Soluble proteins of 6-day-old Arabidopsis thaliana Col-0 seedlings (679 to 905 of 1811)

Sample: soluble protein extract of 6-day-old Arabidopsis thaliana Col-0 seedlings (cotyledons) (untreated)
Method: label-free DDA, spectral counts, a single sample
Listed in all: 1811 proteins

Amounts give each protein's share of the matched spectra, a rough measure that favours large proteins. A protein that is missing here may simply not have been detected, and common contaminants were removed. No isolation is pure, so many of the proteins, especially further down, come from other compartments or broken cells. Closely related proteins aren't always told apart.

Symbol	Accession	Protein	Abundance (%)	Usual location
VLN4	O65570	Villin-4	0.045	cytoplasm and cytoskeleton
CHLD	Q9SJE1	Magnesium-chelatase subunit ChlD, chloroplastic	0.045	plastid and chloroplast
CHLH	Q9FNB0	Magnesium-chelatase subunit ChlH, chloroplastic	0.045	plastid and chloroplast
AT9943_LOCUS17657	A0A7G2F3V5	(thale cress) hypothetical protein	0.045	
NAP1;2	Q9ZUP3	Nucleosome assembly protein 1;2	0.045	nucleus and cytoplasm
SAM1	P23686	S-adenosylmethionine synthase 1	0.045	cytoplasm
CLPP4	Q94B60	ATP-dependent Clp protease proteolytic subunit 4, chloroplastic	0.045	plastid and chloroplast
GLYK	Q944I4	D-glycerate 3-kinase, chloroplastic	0.045	plastid and chloroplast
At1g04170	A0A384KBB6	protein-synthesizing GTPase	0.045	
At4g10480	Q9SZY1	Nascent polypeptide-associated complex subunit alpha-like protein 4	0.045	
AIG2B	Q9MBH2	Protein AIG2 B	0.045	
At1g12230	F4IC59	transaldolase	0.045	
A0A178WB94	A0A178WB94	Prolyl endopeptidase	0.045	
PATL3	Q56Z59	Patellin-3	0.045	membrane and cytoplasm
RAF1.1	Q9LKR8	Rubisco accumulation factor 1.1, chloroplastic	0.045	plastid and chloroplast
At1g56190	P50318	Phosphoglycerate kinase 2, chloroplastic	0.045	plastid and chloroplast
C24_LOCUS18183	A0A5S9XSW8	Importin subunit alpha	0.045	
SUFE1	Q84W65	SufE-like protein 1, chloroplastic/mitochondrial	0.045	plastid and chloroplast
LFNR1	Q9FKW6	Ferredoxin--NADP reductase, leaf isozyme 1, chloroplastic	0.045	plastid and chloroplast
RD2	Q94II5	Adenine nucleotide alpha hydrolases-like superfamily protein	0.045	
At4g18810	F4JRN8	NAD(P)-binding Rossmann-fold superfamily protein	0.045	
RPN11	Q9LT08	26S proteasome non-ATPase regulatory subunit 14 homolog	0.045	
SAHH2	Q9LK36	Adenosylhomocysteinase 2	0.045	
ARF1	P36397	ADP-ribosylation factor 1	0.045	Golgi and endosome
AN1_LOCUS15811	A0A654FH34	(thale cress) hypothetical protein	0.045	
AMY3	Q94A41	Alpha-amylase 3, chloroplastic	0.045	plastid and chloroplast
RPL12A	P50883	Large ribosomal subunit protein uL11z	0.045	
HISN1A	Q9S762	ATP phosphoribosyltransferase 1, chloroplastic	0.045	plastid and chloroplast
RPL24	P92959	Large ribosomal subunit protein uL24c	0.045	plastid and chloroplast
AKHSDH2	O81852	Bifunctional aspartokinase/homoserine dehydrogenase 2, chloroplastic	0.045	plastid and chloroplast
PHOS32	Q8VYN9	Universal stress protein PHOS32	0.045	plastid and chloroplast
ALDH10A9	Q9STS1	Aminoaldehyde dehydrogenase ALDH10A9, peroxisomal	0.045	peroxisome
AT9943_LOCUS9169	A0A7G2EJ99	(thale cress) hypothetical protein	0.045	
PDH-E1 BETA	Q9C6Z3	Pyruvate dehydrogenase E1 component subunit beta-2, chloroplastic	0.045	plastid and chloroplast
ADK2	Q9LZG0	Adenosine kinase 2	0.045	cytoplasm
NIT3	P46010	Nitrilase 3	0.045	cell membrane
AXX17_At5g55530	A0A178UH02	Pyruvate kinase	0.045	
At5g13360	F4K2J2	Auxin-responsive GH3 family protein	0.045	
SVR3	F4K410	Putative elongation factor TypA-like SVR3, chloroplastic	0.045	plastid and chloroplast
NSP5	Q93XW5	Thiohydroximate-O-sulfate sulfur/sulfate-lyase (nitrile-forming) NSP5	0.045	
PRF2	Q42418	Profilin-2	0.045	cytoplasm and cytoskeleton
BCAT3	Q9M401	Branched-chain-amino-acid aminotransferase 3, chloroplastic	0.045	plastid and chloroplast
ACR11	Q9FZ47	ACT domain-containing protein ACR11	0.045	plastid and chloroplast
CAD5	O49482	Cinnamyl alcohol dehydrogenase 5	0.045	
FAB2	O22832	Stearoyl-[acyl-carrier-protein] 9-desaturase 7, chloroplastic	0.045	plastid and chloroplast
DDI1	Q1EBV4	Protein DNA-DAMAGE INDUCIBLE 1	0.045	cytoplasm and cytosol
PAG1	O23715	Proteasome subunit alpha type-3	0.045	cytoplasm and nucleus
IDH2	P93032	Isocitrate dehydrogenase [NAD] regulatory subunit 2, mitochondrial	0.045	mitochondrion
RPS23B	P49201	Small ribosomal subunit protein uS12y	0.045	
RCCR	Q8LDU4	Red chlorophyll catabolite reductase, chloroplastic	0.045	plastid and chloroplast
HPR2	Q9CA90	Glyoxylate/hydroxypyruvate reductase A HPR2	0.045	cytoplasm
SBT1.7	O65351	Subtilisin-like protease SBT1.7	0.045	secreted and cell wall
At4g09040	Q681I7	Uncharacterized protein At4g09040	0.045	
At4g33760	F4JJT9	Aspartate--tRNA ligase, chloroplastic/mitochondrial	0.045	plastid and chloroplast
F20D10.340	Q9SZM2	N-acyl-aliphatic-L-amino acid amidohydrolase	0.045	
ACR12	Q9LZ23	ACT domain-containing protein ACR12	0.045	plastid and chloroplast
FQR1	Q9LSQ5	NAD(P)H dehydrogenase (quinone) FQR1	0.045	cell membrane
RPL17	Q9M385	Large ribosomal subunit protein bL17c	0.045	plastid and chloroplast
RPN7	Q93Y35	26S proteasome non-ATPase regulatory subunit 6 homolog	0.045	
ATS1	Q43307	Glycerol-3-phosphate acyltransferase, chloroplastic	0.045	plastid and chloroplast
At3g20790	A0A384L043	NAD(P)-binding Rossmann-fold superfamily protein	0.045	
OASC	Q43725	Cysteine synthase, mitochondrial	0.045	mitochondrion
AXX17_At5g66480	A0A178UFI0	glucose-6-phosphate 1-epimerase	0.045	
RANBP1B	Q8RWG8	Ran-binding protein 1 homolog b	0.045	nucleus and nuclear pore complex
At2g40660	Q93VB0	Nucleic acid-binding, OB-fold-like protein	0.045	
At3g59020	F4J738	Importin beta-like SAD2 homolog	0.045	cytoplasm and nucleus
GPX2	O04922	Probable glutathione peroxidase 2	0.045	cytoplasm and cytosol
XK2	Q949W8	Xylulose kinase 2	0.045	cytoplasm
GDPDL3	Q9SZ11	Glycerophosphodiester phosphodiesterase GDPDL3	0.045	cell membrane
XTH4	Q39099	Xyloglucan endotransglucosylase/hydrolase protein 4	0.041	secreted and cell wall
AT9943_LOCUS9372	A0A7G2EHY1	(thale cress) hypothetical protein	0.041	
At5g06060	Q9LHT0	Tropinone reductase homolog At5g06060	0.041	
AT9943_LOCUS13765	A0A7G2ERT9	tRNA (guanine(37)-N1)-methyltransferase	0.041	
At3g04600	Q9SR15	Tryptophan--tRNA ligase, cytoplasmic	0.041	cytoplasm and cytosol
APS4	Q9S7D8	ATP sulfurylase 4, chloroplastic	0.041	plastid and chloroplast
CYT1	O22287	Mannose-1-phosphate guanylyltransferase 1	0.041	cytoplasm and nucleus
C24_LOCUS25348	A0A5S9YDN3	Histidine kinase/HSP90-like ATPase domain-containing protein	0.041	
At1g08110	Q8H0V3	Lactoylglutathione lyase	0.041	
At5g55070	Q9FLQ4	Dihydrolipoyllysine-residue succinyltransferase component of 2-oxoglutarate dehydrogenase complex 1, mitochondrial	0.041	mitochondrion
BTF3	Q9SMW7	Basic transcription factor 3	0.041	
psaD1	Q9S7H1	Photosystem I reaction center subunit II-1, chloroplastic	0.041	plastid and chloroplast
RPL27C	P51419	Large ribosomal subunit protein eL27x	0.041	
CHC1	Q0WNJ6	Clathrin heavy chain 1	0.041	cytoplasmic vesicle membrane and membrane
UBP14	Q8L6Y1	Ubiquitin carboxyl-terminal hydrolase 14	0.041	
AXX17_At1g75330	A0A178W622	PTAC17	0.041	
ARA1	O23461	L-arabinokinase	0.041	membrane
AXX17_At5g12450	A0A178U9F5	Selenoprotein O	0.041	
HS1	Q9LUV2	Stress-response A/B barrel domain-containing protein HS1	0.041	
AXX17_At2g31980	A0A178W0G5	RRM domain-containing protein	0.041	
XDH1	Q8GUQ8	Xanthine dehydrogenase 1	0.041	
AT9943_LOCUS2270	A0A7G2DTF4	2-oxoadipate dioxygenase/decarboxylase	0.041	
RPS9	Q9XJ27	Small ribosomal subunit protein uS9c	0.041	plastid and chloroplast
CNX1	Q39054	Molybdopterin biosynthesis protein CNX1	0.041	
GSTU20	Q8L7C9	Glutathione S-transferase U20	0.041	nucleus and cytoplasm
MSR4	P54150	Peptide methionine sulfoxide reductase A4, chloroplastic	0.041	plastid and chloroplast
LTA3	Q0WQF7	Dihydrolipoyllysine-residue acetyltransferase component 1 of pyruvate dehydrogenase complex, mitochondrial	0.041	mitochondrion
RPL27AB	Q9LR33	Large ribosomal subunit protein uL15y	0.041	
STR1	O64530	Thiosulfate/3-mercaptopyruvate sulfurtransferase 1, mitochondrial	0.041	mitochondrion
At1g06550	Q9SHJ8	3-hydroxyisobutyryl-CoA hydrolase-like protein 5	0.041	
GDH1	Q43314	Glutamate dehydrogenase 1	0.041	
JAL33	O04311	Jacalin-related lectin 33	0.041	
VCS	Q9LTT8	Enhancer of mRNA-decapping protein 4	0.041	cytoplasm and p-body
FLA9	Q9ZWA8	Fasciclin-like arabinogalactan protein 9	0.041	cell membrane
DAPF	Q9LFG2	Diaminopimelate epimerase, chloroplastic	0.041	plastid and chloroplast
HISN8	Q9C5U8	Histidinol dehydrogenase, chloroplastic	0.041	plastid and chloroplast
CYP19-3	Q38867	Peptidyl-prolyl cis-trans isomerase CYP19-3	0.041	cytoplasm
RPS15AA	P42798	Small ribosomal subunit protein uS8z/uS8w	0.041	cytoplasm
At1g62640	P49243	Beta-ketoacyl-[acyl-carrier-protein] synthase III, chloroplastic	0.041	plastid and chloroplast
At5g19510	Q9SCX3	Elongation factor 1-beta 2	0.041	
GLO1	Q9LRR9	Glycolate oxidase 1	0.041	peroxisome
RPL28A	O82204	Large ribosomal subunit protein eL28z	0.041	cytoplasm and nucleus
At3g57050	P53780	Cystathionine beta-lyase, chloroplastic	0.041	plastid and chloroplast
PNSL5	Q9ASS6	Photosynthetic NDH subunit of lumenal location 5, chloroplastic	0.041	plastid and chloroplast
PSRP2	Q8VYM4	Small ribosomal subunit protein cS22	0.041	plastid and chloroplast
JAL10	Q8GWI7	Jacalin-related lectin 10	0.041	
GGP1	Q9M0A7	Gamma-glutamyl peptidase 1	0.041	cytoplasm and cytosol
CP29B	Q9ZUU4	RNA-binding protein CP29B, chloroplastic	0.041	plastid and chloroplast
At3g17940	A0A384KAZ8	Aldose 1-epimerase	0.041	
AN1_LOCUS10229	A0A654EZT9	phosphoribosylaminoimidazole carboxylase	0.041	
SFGH	Q8LAS8	S-formylglutathione hydrolase	0.041	
AKR4C8	O80944	Aldo-keto reductase family 4 member C8	0.041	
PDIL2-1	O22263	Protein disulfide-isomerase like 2-1	0.041	endoplasmic reticulum
PBD1	O23714	Proteasome subunit beta type-2-A	0.041	cytoplasm and nucleus
PPC3	Q84VW9	Phosphoenolpyruvate carboxylase 3	0.041	cytoplasm
SSU1	Q9ZW85	3-isopropylmalate dehydratase small subunit 1	0.041	plastid and chloroplast
RFNR2	Q9S9P8	Ferredoxin--NADP reductase, root isozyme 2, chloroplastic	0.041	plastid and chloroplast
TPS7	Q9LMI0	Probable alpha,alpha-trehalose-phosphate synthase [UDP-forming] 7	0.037	
RPL29	Q9FJP3	Large ribosomal subunit protein uL29c	0.037	plastid and chloroplast
At3g63540	P82658	Thylakoid lumenal 19 kDa protein, chloroplastic	0.037	plastid and chloroplast
DAPB1	O80574	4-hydroxy-tetrahydrodipicolinate reductase 1, chloroplastic	0.037	plastid and chloroplast
rps2	P56797	Small ribosomal subunit protein uS2c	0.037	plastid and chloroplast
GDI1	Q96254	Guanosine nucleotide diphosphate dissociation inhibitor 1	0.037	
RPL38A	O22860	Large ribosomal subunit protein eL38z/eL38y	0.037	
C24_LOCUS24974	A0A5S9YCD6	5'-nucleotidase domain-containing protein 4	0.037	
SOT15	Q8L5A7	Cytosolic sulfotransferase 15	0.037	cytoplasm
NDPK3	O49203	Nucleoside diphosphate kinase III, chloroplastic/mitochondrial	0.037	plastid and chloroplast
At2g17340	Q949P3	Damage-control phosphatase At2g17340	0.037	
At1g30230	P48006	Elongation factor 1-delta 1	0.037	
RPL35AB	Q9FZH0	Large ribosomal subunit protein eL33z	0.037	
C24_LOCUS14275	A0A5S9XGS9	Uncharacterized protein	0.037	
FNRL	Q9XI55	F9L1.8 protein	0.037	
CYN	O22683	Cyanate hydratase	0.037	
PK	Q8W1X2	Pyridoxal kinase	0.037	
GRXS16	Q8H7F6	Bifunctional monothiol glutaredoxin-S16, chloroplastic	0.037	plastid and chloroplast
PER22	P24102	Peroxidase 22	0.037	secreted and vacuole
PDC2	Q9FFT4	Pyruvate decarboxylase 2	0.037	
FAP3	Q9C8L2	Fatty-acid-binding protein 3, chloroplastic	0.037	plastid and chloroplast
At5g17530	A0A1P8BGI7	phosphoglucomutase (alpha-D-glucose-1,6-bisphosphate-dependent)	0.037	
FLA2	Q9SU13	Fasciclin-like arabinogalactan protein 2	0.037	cell membrane
ORP3C	Q93Y40	Oxysterol-binding protein-related protein 3C	0.037	
RAD23D	Q84L30	Ubiquitin receptor RAD23d	0.037	nucleus and cytoplasm
CLPT1	Q93WL3	ATP-dependent Clp protease ATP-binding subunit CLPT1, chloroplastic	0.037	plastid and chloroplast
RPS7A	Q9C514	Small ribosomal subunit protein eS7z	0.037	
A0A1P8AZN3	A0A1P8AZN3	Alpha/beta-Hydrolases superfamily protein	0.037	
OTC	O50039	Ornithine transcarbamylase, chloroplastic	0.037	plastid and chloroplast
MSI4	O22607	WD-40 repeat-containing protein MSI4	0.037	nucleus
RPL19A	Q9SRX2	Large ribosomal subunit protein eL19x	0.037	
RPL35B	O80626	Large ribosomal subunit protein uL29y	0.037	
RPL36AA	O23290	Large ribosomal subunit protein eL42z/eL42y	0.037	
rpl22	P56795	Large ribosomal subunit protein uL22c	0.037	plastid and chloroplast
APT1	P31166	Adenine phosphoribosyltransferase 1, chloroplastic	0.037	plastid and chloroplast
C24_LOCUS3506	A0A5S9WM58	GrpE protein homolog	0.037	
PRXQ	Q9LU86	Peroxiredoxin Q, chloroplastic	0.037	plastid and chloroplast
GRF6	P48349	14-3-3-like protein G-BOX factor 14 lambda	0.037	nucleus and cell membrane
CCH	O82089	Copper transport protein CCH	0.037	
CLMP1	O48802	Protein CLMP1	0.037	cytoplasm
PSBO2	Q9S841	Oxygen-evolving enhancer protein 1-2, chloroplastic	0.037	plastid and chloroplast
RPS10B	Q9FFS8	Small ribosomal subunit protein eS10y	0.037	cytoplasm
GSTF7	Q9SRY5	Glutathione S-transferase F7	0.037	cytoplasm and cytosol
rpl14	P56792	Large ribosomal subunit protein uL14c	0.037	plastid and chloroplast
DPE1	Q9LV91	4-alpha-glucanotransferase DPE1, chloroplastic/amyloplastic	0.037	plastid and chloroplast
PBC1	Q9XI05	Proteasome subunit beta type-3-A	0.037	cytoplasm and nucleus
RGP5	Q9FFD2	Probable UDP-arabinopyranose mutase 5	0.037	cytoplasm and cytosol
At1g65010	F4I8B9	Putative WEB family protein At1g65010, chloroplastic	0.037	plastid and chloroplast
C24_LOCUS18764	A0A5S9XUI9	Enoyl reductase (ER) domain-containing protein	0.037	
PME18	Q1JPL7	Pectinesterase/pectinesterase inhibitor 18	0.037	secreted and cell wall
ACLA-3	O80526	ATP-citrate synthase alpha chain protein 3	0.037	cytoplasm and cytosol
AAO2	Q7G192	Indole-3-acetaldehyde oxidase	0.037	cytoplasm
MVD1	O23722	Diphosphomevalonate decarboxylase MVD1, peroxisomal	0.037	peroxisome
PCNA	Q9M7Q7	Proliferating cellular nuclear antigen 1	0.037	nucleus
AN1_LOCUS4150	A0A654EH76	Prolyl endopeptidase	0.037	
PURA1	Q9SKZ1	Transcription factor Pur-alpha 1	0.037	nucleus
AAO1	Q7G193	Indole-3-acetaldehyde oxidase	0.037	cytoplasm
LKHA4	Q9FY49	Leucine aminopeptidase	0.037	cytoplasm
DHAR2	Q9FRL8	Glutathione S-transferase DHAR2	0.037	cytoplasm and cytosol
PYR4	O04904	Dihydroorotase, mitochondrial	0.037	mitochondrion
At1g47710	Q9S7T8	Serpin-ZX	0.037	secreted and extracellular space
At2g42810	A0A178VPU7	Serine/threonine-protein phosphatase 5	0.037	
ERD7	O48832	Protein EARLY-RESPONSIVE TO DEHYDRATION 7, chloroplastic	0.037	plastid and chloroplast
AARE	Q84LM4	Acylamino-acid-releasing enzyme	0.037	cytoplasm and nucleus
HSP90-6	F4JFN3	Heat shock protein 90-6, mitochondrial	0.037	mitochondrion
PP2AA1	Q38845	Serine/threonine-protein phosphatase 2A 65 kDa regulatory subunit A alpha isoform	0.037	cytoplasm and cytosol
PUR2	P52420	Phosphoribosylamine--glycine ligase, chloroplastic	0.037	plastid and chloroplast
E1 ALPHA	P52901	Pyruvate dehydrogenase E1 component subunit alpha-1, mitochondrial	0.037	mitochondrion
TKL-2	F4IW47	Transketolase-2, chloroplastic	0.037	plastid and chloroplast
NAD-ME1	Q9SIU0	NAD-dependent malic enzyme 1, mitochondrial	0.037	mitochondrion
SEC13B	O64740	Protein transport protein SEC13 homolog B	0.037	Golgi and endoplasmic reticulum
PSP	O82796	Phosphoserine phosphatase, chloroplastic	0.037	plastid and chloroplast
OPR1	Q8LAH7	12-oxophytodienoate reductase 1	0.037	cytoplasm
NLP3	Q8RUF8	Omega-amidase, chloroplastic	0.037	plastid and chloroplast
At4g09670	Q9SZ83	Uncharacterized oxidoreductase At4g09670	0.037	
At2g33210	Q8L7B5	Chaperonin CPN60-like 1, mitochondrial	0.037	mitochondrion
CLPC2	Q9SXJ7	Chaperone protein ClpC2, chloroplastic	0.037	plastid and chloroplast
ALDH6B2	Q0WM29	Methylmalonate-semialdehyde dehydrogenase [acylating], mitochondrial	0.037	mitochondrion
At1g52360	Q9C827	Coatomer subunit beta'-2	0.037	cytoplasm and Golgi
ABCI6	Q9CAF5	ABC transporter I family member 6, chloroplastic	0.037	plastid and chloroplast
AT9943_LOCUS13494	A0A7G2EWY9	(thale cress) hypothetical protein	0.037	
JAL4	Q9LQ31	Jacalin-related lectin 4	0.037	
DHS2	Q00218	Phospho-2-dehydro-3-deoxyheptonate aldolase 2, chloroplastic	0.037	plastid and chloroplast
RBCS-1B	P10796	Ribulose bisphosphate carboxylase small subunit 1B, chloroplastic	0.033	plastid and chloroplast
BFRUCT4	Q39041	Acid beta-fructofuranosidase 4, vacuolar	0.033	vacuole and endoplasmic reticulum
C24_LOCUS8841	A0A5S9X187	K Homology domain-containing protein	0.033	
At5g66420	Q9FJZ7	AT5G66420 protein	0.033	
CDA1	O65896	Cytidine deaminase 1	0.033	
DGR2	Q94F20	Protein DUF642 L-GALACTONO-1,4-LACTONE-RESPONSIVE GENE 2	0.033	secreted and cell wall
NAP1;1	Q9SZI2	Nucleosome assembly protein 1;1	0.033	nucleus and cytoplasm
HCF173	Q8W4D6	Protein HIGH CHLOROPHYLL FLUORESCENCE PHENOTYPE 173, chloroplastic	0.033	plastid and chloroplast
SRRP1	Q9LK47	AT3g23700/MYM9_3	0.033	
GRF4	P46077	14-3-3-like protein GF14 phi	0.033	nucleus and cytoplasm
CYP28	O65220	Peptidyl-prolyl cis-trans isomerase CYP28, chloroplastic	0.033	plastid and chloroplast
PHOT1	O48963	Phototropin-1	0.033	cell membrane and cytoplasm
ML3	Q9FF98	MD-2-related lipid-recognition protein 3	0.033	vacuole and endoplasmic reticulum
CXE5	Q9FX94	Probable carboxylesterase 5	0.033	
DSP4	Q9FEB5	Phosphoglucan phosphatase DSP4, chloroplastic	0.033	plastid and chloroplast
EBM	Q75W54	Mannosylglycoprotein endo-beta-mannosidase	0.033	
EMB2247	F4KE63	Valine--tRNA ligase, chloroplastic/mitochondrial 2	0.033	plastid and chloroplast
PFK5	Q8VYN6	ATP-dependent 6-phosphofructokinase 5, chloroplastic	0.033	plastid and chloroplast